== COX5B-2 – Cytochrome c oxidase subunit 5b-2, mitochondrial, Arabidopsis thaliana ==

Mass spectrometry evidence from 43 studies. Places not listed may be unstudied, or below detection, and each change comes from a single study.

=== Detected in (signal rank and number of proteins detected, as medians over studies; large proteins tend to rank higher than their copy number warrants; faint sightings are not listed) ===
mature pollen [no. 360 of 3700 (1 study)]
cell suspension culture [no. 790 of 4800 (1 study)]
root [no. 1000 of 7600 (3 studies, 990 to 4600)]
embryo [no. 600 of 1900 (1 study)]
leaf trichomes [no. 450 of 940 (1 study)]
whole plant [no. 1500 of 4600 (4 studies, 1000 to 1900)]
rosette [no. 1700 of 3600 (2 studies, 610 to 2700)]
leaf [no. 1500 of 2900 (8 studies, middle half 880 to 2000)]
cultured cells [no. 1700 of 3500 (3 studies, 1000 to 3600)]
seedling [no. 2100 of 4700 (12 studies, middle half 1200 to 2600)]
leaf epidermis (Arabidopsis thaliana with Fusarium graminearum) [no. 2000 of 3600 (1 study)]
leaf epidermis [no. 2100 of 3700 (1 study)]
dry seed [no. 1900 of 2800 (1 study)]
seed [no. 4000 of 7800 (1 study)]

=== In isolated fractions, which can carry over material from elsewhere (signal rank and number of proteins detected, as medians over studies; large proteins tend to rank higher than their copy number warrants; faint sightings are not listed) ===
hypocotyl, membranes [no. 70 of 910 (1 study)]
root, plasma membrane [no. 250 of 4800 (1 study)]
pollen, mitochondria [no. 220 of 880 (1 study)]
leaf, membranes [no. 500 of 2600 (1 study)]
cell suspension culture, soluble fraction [no. 1300 of 6000 (1 study)]

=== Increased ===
Arabidopsis thaliana plants; nitrogen starvation vs control with nitrogen, in atg7 knockout: 1.5x (n=4)

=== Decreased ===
whole seedlings of Arabidopsis thaliana Col-0 grown 3 days in the dark; 48 h white light vs 0 h (etiolated): 1.8x (n=3)
whole seedlings of Arabidopsis thaliana Col-0 grown 3 days in the dark; 72 h white light vs 0 h (etiolated): 1.7x (n=3)
whole seedlings of Arabidopsis thaliana Col-0 grown 3 days in the dark; 96 h white light vs 0 h (etiolated): 1.5x (n=3)

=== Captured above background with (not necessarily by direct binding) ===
anti-HA pull-downs from mitochondria purified from Arabidopsis thaliana; mtIF3-HA pull-down vs wild-type control pull-down: 5.8x (n=2)